# Gallus gallus RAB3A (Ras-related protein Rab-3) [A0A1D5P8P1]

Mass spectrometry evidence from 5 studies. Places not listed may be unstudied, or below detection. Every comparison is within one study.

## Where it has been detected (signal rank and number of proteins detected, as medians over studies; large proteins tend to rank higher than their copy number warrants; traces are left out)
chondrogenic micromass culture — rank 1000 of 5900 (1 study)
brain — rank 1400 of 6300 (1 study)
midbrain — rank 3100 of 5800 (1 study)
DT40 cells — rank 3200 of 5100 (2 studies, 2700 to 3700)